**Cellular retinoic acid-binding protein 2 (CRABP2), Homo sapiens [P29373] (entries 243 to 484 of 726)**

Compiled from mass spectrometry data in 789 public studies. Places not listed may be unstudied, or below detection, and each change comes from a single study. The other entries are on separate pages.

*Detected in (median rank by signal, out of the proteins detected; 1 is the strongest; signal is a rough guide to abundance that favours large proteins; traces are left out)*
• pericytes (Homo sapiens with Human immunodeficiency virus 1 with Severe acute respiratory syndrome coronavirus 2): rank 1900 of 6500 (1 study)
• fibroblasts: rank 1900 of 6800 (5 studies, 840 to 4600)
• PeTa cells: rank 1400 of 3700 (1 study)
• SK-N-BE(2) cells (Homo sapiens with Human alphaherpesvirus 3): rank 1800 of 5600 (1 study)
• lung tumor: rank 1600 of 4700 (5 studies, 960 to 2300)
• RKO cells: rank 1800 of 5200 (7 studies, 480 to 2900)
• intestinal epithelial cell monolayers: rank 1800 of 5500 (1 study)
• patient-derived glioblastoma cells: rank 1500 of 4100 (1 study)
• pluripotent stem cell-derived neurons: rank 1600 of 4100 (1 study)
• neural stem cells: rank 2200 of 8400 (2 studies, 360 to 4100)
• H1792 cells: rank 1300 of 2900 (1 study)
• A1847 cells: rank 1600 of 4400 (1 study)
• A-498 cells: rank 2100 of 7400 (1 study)
• semen: rank 1000 of 1800 (1 study)
• COR-L24 cells: rank 2300 of 8500 (1 study)
• HGEK-16 gingival keratinocytes (Homo sapiens with Aggregatibacter aphrophilus): rank 1400 of 3300 (1 study)
• circulating osteoprogenitor cells: rank 1300 of 2900 (1 study)
• stem cell-derived islets: rank 1700 of 4700 (1 study)
• fibroblastic foci: rank 1100 of 2000 (2 studies, 720 to 1500)
• synovial fibroblasts: rank 1600 of 4100 (2 studies, 1300 to 1900)
• pericytes (Homo sapiens with Severe acute respiratory syndrome coronavirus 2): rank 2000 of 6500 (1 study)
• exocrine pancreas parenchyma: rank 1300 of 2500 (1 study)
• iPSC-derived retinal pigment epithelium: rank 2200 of 7600 (1 study)
• gastric cancer cell lines: rank 2200 of 7500 (1 study)
• olfactory neuroepithelial cells: rank 1400 of 2900 (1 study)
• cardiac organoids: rank 1900 of 5200 (2 studies, 1600 to 2200)
• skeletal muscle myotubes: rank 1500 of 3400 (2 studies, 1500 to 1600)
• coronary artery smooth muscle cells: rank 1600 of 3600 (2 studies, 1400 to 1800)
• HEK293 cells: rank 2100 of 6100 (31 studies, middle half 1200 to 3000)
• HEK293T cells: rank 2000 of 5600 (30 studies, middle half 1200 to 2500)
• sperm: rank 1900 of 5000 (5 studies, 1400 to 3300)
• T-REx-293 cells: rank 2200 of 7100 (2 studies, 1100 to 3300)
• synovial membrane: rank 2200 of 7000 (1 study)
• SW620 cells: rank 2200 of 6700 (4 studies, 1100 to 3500)
• gastric tumor tissue immune cells: rank 1100 of 1600 (1 study)
• placenta: rank 1100 of 1600 (1 study)
• epithelium overlying fibroblastic foci: rank 1400 of 2500 (1 study)
• trigeminal ganglion: rank 1300 of 2300 (1 study)
• brown adipocytes: rank 1500 of 3100 (1 study)
• Caco-2 cells: rank 2100 of 6000 (4 studies, 1100 to 3100)
• LPS141 cells: rank 2200 of 6600 (1 study)
• honeycomb cyst airway: rank 1700 of 3500 (1 study)
• U2OS cells: rank 2200 of 5900 (14 studies, middle half 1500 to 2800)
• AC16 cells (Homo sapiens with Severe acute respiratory syndrome coronavirus 2): rank 1900 of 4400 (1 study)
• pancreatic stroma: rank 2100 of 5300 (1 study)
• subcutaneous adipose tissue: rank 1700 of 3600 (2 studies, 1100 to 2300)
• A431 cells: rank 2200 of 6200 (2 studies, 1100 to 3400)
• HPAC cells: rank 2200 of 6100 (1 study)
• HFF-1 cells (Homo sapiens with Human betaherpesvirus 5): rank 2000 of 5100 (1 study)
• HGEK-16 gingival keratinocytes (Homo sapiens with Aggregatibacter actinomycetemcomitans): rank 1600 of 3300 (1 study)
• HGEK-16 gingival keratinocytes (Homo sapiens with Aggregatibacter aphrophilus with Aggregatibacter actinomycetemcomitans): rank 1600 of 3300 (1 study)
• oral squamous cell carcinoma tissue: rank 1200 of 1700 (1 study)
• myotubes: rank 2000 of 4800 (1 study)
• cultured cancer cells: rank 2700 of 8300 (1 study)
• Caco-2 cells (Homo sapiens with Severe acute respiratory syndrome coronavirus 2): rank 2100 of 5100 (4 studies, 1300 to 2900)
• retinal pigment epithelium: rank 2500 of 7100 (1 study)
• ovarian clear cell carcinoma cells: rank 2400 of 6100 (1 study)
• RERF-LC-KJ cells: rank 1700 of 3300 (1 study)
• OVSAHO cells: rank 2100 of 5000 (1 study)
• tumor-associated macrophages: rank 2100 of 4700 (2 studies, 1500 to 2600)
• BT-549 cells: rank 2600 of 7500 (1 study)
• muscle-tendon tissue: rank 1700 of 3000 (1 study)
• urothelial tumoroids: rank 1900 of 3800 (1 study)
• Flp-In 293 cells: rank 2700 of 7700 (1 study)
• pancreatic tumor epithelium: rank 1700 of 3200 (1 study)
• urothelial tumor cells: rank 1900 of 3700 (1 study)
• 143B cells: rank 2100 of 4500 (1 study)
• BE(2)-C cells: rank 2300 of 5400 (2 studies, 860 to 3800)
• OKF6/TERT1 cells: rank 2100 of 4100 (1 study)
• pericytes: rank 2600 of 6500 (1 study)
• renal proximal tubular epithelial cells: rank 2800 of 7500 (1 study)
• renal proximal tubular epithelial cells (Homo sapiens with BK polyomavirus): rank 2800 of 7500 (1 study)
• Calu-3 cells (Homo sapiens with Severe acute respiratory syndrome coronavirus 2): rank 2800 of 7400 (4 studies, 1900 to 2900)
• granulosa cells: rank 2100 of 4000 (4 studies, 990 to 2600)
• bone marrow mesenchymal stromal cells: rank 2300 of 4800 (2 studies)
• HEK293A cells: rank 2200 of 4400 (1 study)
• RT-112 cells: rank 1700 of 2600 (1 study)
• tumor: rank 2700 of 6200 (1 study)
• cardiac fibroblasts: rank 1900 of 3200 (2 studies, 1500 to 2300)
• HGEK-16 gingival keratinocytes: rank 1900 of 3100 (1 study)
• iris: rank 1800 of 2800 (1 study)
• iPSC-derived neural cells: rank 3100 of 8300 (1 study)
• aortic valve: rank 2100 of 3800 (1 study)
• SK-N-BE(2)-C cells: rank 2400 of 4700 (1 study)
• low-grade serous ovarian carcinoma cell lines: rank 2600 of 5500 (1 study)
• NCI-H23 cells: rank 2700 of 6100 (2 studies, 1900 to 3500)
• small airway: rank 1800 of 2600 (1 study)
• cytotrophoblast progenitor cells: rank 1900 of 2900 (1 study)
• gingival fibroblasts (Homo sapiens with Human alphaherpesvirus 1): rank 2500 of 5200 (1 study)
• MDA-MB-231 cells: rank 2600 of 5300 (8 studies, middle half 1200 to 4600)
• limbal epithelial stem cells: rank 2300 of 4100 (1 study)
• thyroid gland: rank 2300 of 4000 (3 studies, 930 to 2700)
• Ishikawa cells: rank 2600 of 5400 (2 studies, 890 to 4400)
• DU145 cells: rank 2800 of 6200 (2 studies, 2100 to 3500)
• tumor pericytes: rank 2700 of 5600 (1 study)
• JSQ-3 cells: rank 2100 of 3300 (1 study)
• HFF cells infected with parasites (Toxoplasma gondii with Homo sapiens): rank 2400 of 4000 (1 study)
• MRC-5 cells: rank 2200 of 3500 (1 study)
• NCI-H292 cells: rank 2900 of 6000 (1 study)
• U-87 MG cells: rank 3400 of 7900 (2 studies, 2900 to 3900)
• enteroids: rank 3000 of 6300 (1 study)
• meninges: rank 2200 of 3100 (1 study)
• olfactory mucosa: rank 2300 of 3300 (1 study)
• pancreatic neuroendocrine neoplasm: rank 3300 of 7000 (1 study)
• craniopharyngioma: rank 2900 of 5300 (1 study)
• HFFF-TERT fibroblasts (Homo sapiens with Human betaherpesvirus 5): rank 3300 of 7000 (2 studies, 2500 to 4200)
• cancer-associated fibroblasts: rank 3300 of 6700 (2 studies, 2400 to 4200)
• A549 cells (Homo sapiens with Severe acute respiratory syndrome coronavirus 2): rank 2700 of 4500 (1 study)
• aortic smooth muscle cells: rank 2900 of 5300 (1 study)
• HAP1 cells: rank 3400 of 7100 (7 studies, 1000 to 5600)
• QH cells: rank 2400 of 3500 (1 study)
• nasal epithelium ALI culture (Homo sapiens with Severe acute respiratory syndrome coronavirus 2): rank 2700 of 4300 (1 study)
• fibroblasts (Homo sapiens with Human betaherpesvirus 5): rank 3400 of 6900 (1 study)
• SaOS-2 cells: rank 3500 of 7000 (1 study)
• induced hepatocytes: rank 3200 of 5900 (1 study)
• nasal epithelium ALI culture: rank 2800 of 4300 (1 study)
• bone marrow mesenchymal stem cells: rank 2700 of 4000 (1 study)
• naive pluripotent stem cells: rank 2800 of 4300 (1 study)
• N/TERT-1 keratinocytes: rank 3600 of 6900 (1 study)
• diffuse intrinsic pontine glioma cells: rank 2800 of 4100 (1 study)
• DAOY cells: rank 3600 of 7000 (1 study)
• skull bone marrow: rank 2900 of 4300 (1 study)
• THP-1 macrophages (Homo sapiens with Vaccinia virus): rank 3700 of 7200 (1 study)
• cancer cell lines: rank 3800 of 7300 (1 study)
• osteosarcoma cells: rank 3700 of 7100 (1 study)
• iPSC-derived astrocytes: rank 3700 of 6900 (3 studies, 940 to 4500)
• left atrium: rank 3200 of 5300 (1 study)
• LX-2 cells: rank 3800 of 7300 (2 studies, 2800 to 4900)
• placenta barrier model: rank 3800 of 7200 (1 study)
• TIG-3 cells: rank 3800 of 6700 (1 study)
• ERα-CALUX cells: rank 3200 of 4700 (1 study)
• HEK293T cells (Homo sapiens with Severe acute respiratory syndrome coronavirus 2): rank 3400 of 5200 (1 study)
• OVCAR-8 cells: rank 3800 of 6600 (1 study)
• pancreas: rank 3700 of 6400 (2 studies, 3300 to 4100)
• RPE-1 cells: rank 3200 of 4600 (1 study)
• SNU-C5 cells: rank 4200 of 8000 (1 study)
• SNU-C5 cells (Homo sapiens with Escherichia coli): rank 4600 of 9100 (1 study)
• hepatic stellate cells: rank 4100 of 6400 (1 study)
• LS174T cells: rank 3900 of 6000 (1 study)
• cultured breast cell line: rank 4300 of 6900 (1 study)
• LNCaP cells: rank 4100 of 6300 (1 study)
• kidney tubular epithelial cells: rank 5000 of 9200 (1 study)
• K562 cells: rank 4000 of 5800 (1 study)
• colorectal tumor: rank 5200 of 10000 (1 study)
• LP-1 cells: rank 4700 of 8100 (1 study)
• glioblastoma: rank 4700 of 8300 (2 studies, 3600 to 5900)
• hTERT RPE-1 cells: rank 4700 of 7800 (2 studies, 4500 to 4900)
• SK-MEL-147 cells: rank 4800 of 8000 (1 study)
• iPSC-derived endothelial cells: rank 4600 of 6700 (1 study)
• NCI-H1568 cells: rank 4700 of 7200 (1 study)
• hippocampal graft (Homo sapiens with Mus musculus): rank 5000 of 7600 (1 study)
• thoracic aorta: rank 4800 of 6800 (1 study)
• 293T cells (Homo sapiens with Severe acute respiratory syndrome coronavirus 2): rank 5200 of 7600 (1 study)
• prefrontal cortex: rank 5500 of 8500 (1 study)
• A549 cells: rank 5500 of 8400 (2 studies, 5000 to 6000)

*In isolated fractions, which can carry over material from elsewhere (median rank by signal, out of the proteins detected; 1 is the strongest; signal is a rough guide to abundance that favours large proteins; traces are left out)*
• MCF7 cells, cytosol: rank 15 of 810 (1 study)
• LoVo cells, culture medium: rank 64 of 2100 (1 study)
• MCF10A cells, extracellular vesicles: rank 64 of 1300 (2 studies, 57 to 71)
• HT-29 cells, culture medium: rank 120 of 2200 (1 study)
• breast cancer cell lines, culture medium: rank 110 of 1500 (1 study)
• RL95-2 cells, extracellular vesicles: rank 110 of 1400 (1 study)
• monocyte-derived macrophages, culture medium: rank 88 of 930 (1 study)
• PANC-1 cells, extracellular vesicles: rank 150 of 2500 (1 study)
• HEK293F cells, cytosol: rank 190 of 2900 (1 study)
• HCC4006 cells, culture medium: rank 110 of 850 (1 study)
• kidney organoids, cellular fraction: rank 240 of 4100 (1 study)
• LoVo cells, extracellular vesicles: rank 160 of 2000 (1 study)
• HT-29 cells, extracellular vesicles: rank 200 of 2300 (1 study)
• NCI-H358 cells in decellularized lung scaffold, extracellular matrix extract (Homo sapiens with Rattus norvegicus): rank 230 of 3000 (1 study)
• T-47D cells, extracellular vesicles: rank 110 of 690 (1 study)
• HCA2 fibroblasts, cytosol: rank 75 of 300 (1 study)
• MCF7 cells, extracellular vesicles: rank 240 of 2600 (1 study)
• HCT116 cells, culture medium: rank 240 of 2400 (2 studies, 230 to 250)
• SW480 cells, culture medium: rank 300 of 3700 (2 studies, 98 to 500)
• HEK293F cells, cytoplasm: rank 380 of 5700 (1 study)
• salivary pellicle, pellicle: rank 110 of 450 (1 study)
• HCC4011 cells, culture medium: rank 160 of 850 (1 study)
• adipocytes, culture medium: rank 230 of 1600 (1 study)
• salivary pellicle, 3-min pellicle: rank 130 of 470 (1 study)
• 1411H cells, culture medium: rank 190 of 990 (1 study)
• MDA-MB-468 cells, culture medium: rank 310 of 2400 (1 study)
• fibroblasts, mitochondria-enriched membranes: rank 360 of 3100 (1 study)
• foreskin fibroblasts, cytoplasm: rank 520 of 5900 (1 study)
• BxPC-3 cells, culture medium: rank 370 of 2600 (1 study)
• NCI-H358 tumoroids, extracellular matrix extract: rank 380 of 2500 (1 study)
• bronchial epithelial cells, mucus: rank 490 of 4000 (1 study)
• ascites, extracellular vesicles: rank 420 of 2900 (1 study)
• nasal epithelial cells, mucus: rank 490 of 4000 (1 study)
• PANC-1 cells, culture medium: rank 320 of 1600 (1 study)
• HaCaT cells, culture medium: rank 290 of 1300 (1 study)
• HPDE cells, culture medium: rank 380 of 2000 (1 study)
• HBEC34-KT cells, culture medium: rank 610 of 5000 (1 study)
• HD-MB03 cells, nucleus: rank 400 of 2200 (1 study)
• HEK293 cells, culture medium: rank 440 of 2500 (1 study)
• fibroblasts, cytosol: rank 710 of 6100 (1 study)
• AGS cells, extracellular vesicles (Homo sapiens with Helicobacter pylori): rank 360 of 1600 (1 study)
• SW480 cells, extracellular vesicles: rank 370 of 1600 (2 studies, 210 to 530)
• fibroblasts, cytosol (Homo sapiens with Murine respirovirus): rank 710 of 5900 (1 study)
• saliva, extracellular vesicles: rank 320 of 1100 (1 study)
• SK-N-AS cells, plasma membrane: rank 630 of 4400 (1 study)
• HCT116 cells, cytoplasm: rank 560 of 3200 (1 study)
• kidney organoids, extracellular matrix: rank 600 of 3500 (1 study)
• Man-13 embryonic stem cells, culture medium: rank 490 of 2300 (1 study)
• HS-5 cells, culture medium: rank 480 of 1900 (1 study)
• Expi293F cells, extracellular vesicles: rank 600 of 2900 (1 study)
• HEK293 cells, cytosol: rank 690 of 3500 (1 study)
• seminal plasma, extracellular vesicles: rank 570 of 2200 (1 study)
• virions (Human betaherpesvirus 5 with Homo sapiens): rank 650 of 2800 (1 study)
• amniotic fluid, extracellular vesicles: rank 730 of 3400 (3 studies, 310 to 1300)
• iPSC-derived motor neurons, synaptosomes: rank 760 of 3300 (1 study)
• HIPEC cells, extracellular vesicles: rank 660 of 2200 (1 study)
• colorectal cancer organoids, culture medium: rank 860 of 3700 (1 study)
• PC-3 cells, extracellular vesicles: rank 890 of 3600 (1 study)
• NBL-S cells, plasma membrane: rank 1000 of 4800 (1 study)
• neuroblastoma xenograft, plasma membrane: rank 1000 of 4400 (1 study)
• HEK293 cells, soluble fraction: rank 1000 of 4200 (1 study)
• HEK293T cells, extracellular vesicles: rank 1000 of 4200 (1 study)
• engineered vascular tissue, soluble extract: rank 1400 of 8100 (1 study)
• 16HBE14o- cells, microvesicles: rank 1000 of 3800 (1 study)
• MDA-MB-231 cells, cytosol: rank 1100 of 4200 (1 study)
• HCT116 cells, membranes: rank 1100 of 3800 (1 study)
• LAPC-4 cells, extracellular vesicles: rank 1300 of 5600 (1 study)
• colorectal cancer cell lines, culture medium: rank 1200 of 4100 (1 study)
• naive pluripotent stem cells, chromatin: rank 1600 of 5600 (1 study)
• engineered vascular tissue, ECM-enriched extract (guanidine): rank 2200 of 7800 (1 study)

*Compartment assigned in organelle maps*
• cytosol: U2OS cells, Flp-In 293 cells, HEK293 cells, SGBS adipocytes, SGBS preadipocytes, iNeurons, HaCaT cells, CFBE41o- cells

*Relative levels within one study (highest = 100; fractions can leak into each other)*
• autonomic ganglia cancer cell lines 100, biliary tract cancer cell lines 85, breast cancer cell lines 77, pancreas cancer cell lines 40, down to haematopoietic and lymphoid cancer cell lines 9
• HCC1187 cells 100, HCC70 cells 89, MCF7 cells 81, LCC2 cells 76, down to BT-549 cells 22
• T47D cells 100, MCF7 cells 82, HCC1419 cells 69, HCC38 cells 55, down to SUM149PT cells 19
• HCC1599 cells 100, HCC1937 cells 65, MDA-MB-468 cells 58, MDA-MB-453 cells 54, down to BT-549 cells 20
• induced pluripotent stem cells 100, neural progenitor cells 5, cortical neurons 2
• embryoid bodies 100, foreskin fibroblasts 15, induced pluripotent stem cells 14
• HT-29 cells 100, induced pluripotent stem cells 24, RKO cells 12
• embryoid bodies 100, embryonic stem cells 34, foreskin fibroblasts 34
• embryoid bodies 100, embryonic stem cells 63, foreskin fibroblasts 48
• T47D cells 100, HCC1937 cells 82, MCF7 cells 42, MDA-MB-415 cells 24, down to BT-20 cells 8
• RPMI-7951 cells 100, A375 cells 2, SK-MEL-3 cells 2, G-361 cells 1, down to SH-4 cells 1
• MDA-MB-453 cells extracellular vesicles 100, ZR-75 cells extracellular vesicles 57, MCF7 cells extracellular vesicles 52, MDA-MB-231 cells extracellular vesicles 3
• TT cells 100, KYSE-270 cells 33, SU.86.86 cells 19, COR-L24 cells 11
• foreskin fibroblasts 100, 2102Ep cells 24, embryonic stem cells 19
• NUGC cells 100
• induced pluripotent stem cells 100, iPSC-derived endothelial cells 4